## Mus musculus P2rx1 (P2X purinoceptor 1) [P51576]

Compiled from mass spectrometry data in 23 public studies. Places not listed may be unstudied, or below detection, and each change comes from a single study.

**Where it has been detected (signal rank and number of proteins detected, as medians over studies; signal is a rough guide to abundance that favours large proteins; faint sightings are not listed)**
• superior mesenteric artery  no. 360 of 2400 (1 study)
• small mesenteric artery  no. 390 of 1100 (1 study)
• aorta  no. 820 of 4000 (2 studies, 570 to 1100)
• mesangial cells  no. 860 of 3500 (1 study)
• kidney glomerulus  no. 1600 of 8800 (1 study)
• middle cerebral artery  no. 580 of 1100 (1 study)
• blood myeloid cells  no. 1600 of 6000 (1 study)
• mast cells  no. 2200 of 6600 (1 study)
• blood basophils  no. 1800 of 3700 (1 study)
• peritoneal mast cells  no. 2200 of 4700 (1 study)
• glomerulus  no. 2400 of 5100 (4 studies, 2300 to 2600)
• glomeruli  no. 3400 of 9700 (1 study)
• peritoneal macrophages  no. 3000 of 6800 (1 study)
• epididymal white adipose tissue  no. 2600 of 4400 (1 study)
• jejunum  no. 3500 of 7600 (2 studies, 2200 to 4700)
• spleen  no. 4600 of 8300 (3 studies, 1300 to 5100)

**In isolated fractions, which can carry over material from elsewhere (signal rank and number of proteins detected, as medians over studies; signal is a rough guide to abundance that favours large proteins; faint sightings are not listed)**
• bone marrow, membranes  no. 2300 of 8500 (1 study)

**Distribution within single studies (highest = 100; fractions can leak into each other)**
• mesangial cells 100, glomerular endothelial cells 2

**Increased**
• cultured primary mouse mast cells | IgE and IL-4 vs untreated | 2.1x (n=4)
• cultured primary mouse mast cells | IgE, IL-4 and IL-33 vs untreated | 1.6x (n=4)
• spleen of C57BL/6J mice | 4 weeks vs 1 week of age | 1.6x (n=10)

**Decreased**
• whole aorta of Srf-floxed mice treated with tamoxifen | smooth muscle Srf knockout vs Cre-negative control | 1.9x (n=6)
• FACS-sorted blood progenitor cells from mice | GATA-2 -77 enhancer mutant vs wild type | 1.6x (n=3)
• membrane fraction of bone marrow cells from INR leukemic mice co-cultured with bone marrow endothelial cells | Compound 27 Elovl1 inhibitor (7 days) vs vehicle | 2x (n=3)
• superior mesenteric artery of 14-week-old mice | smooth muscle-specific LRP1 knockout vs wild type | 2.9x (n=4)

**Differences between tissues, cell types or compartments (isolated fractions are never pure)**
• Mus musculus | villi vs crypts, both pair-fed | 2.4x higher (n=7)
• Mus musculus | mesangial cells vs endothelial cells | 40x higher (n=5)